Title: GAP45 (GAP45 protein) in Toxoplasma gondii

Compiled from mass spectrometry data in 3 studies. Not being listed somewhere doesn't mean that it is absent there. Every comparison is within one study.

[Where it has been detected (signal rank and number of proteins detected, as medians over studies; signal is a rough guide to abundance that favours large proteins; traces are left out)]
* cultured cells  #250 of 2600 (1 study)

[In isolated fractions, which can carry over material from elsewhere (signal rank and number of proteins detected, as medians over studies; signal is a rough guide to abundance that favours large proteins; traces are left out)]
* tachyzoites, cytoskeleton  #140 of 980 (1 study)

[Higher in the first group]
* cultured human cells; Toxoplasma gondii infection vs uninfected: quantified only in infected (n=6)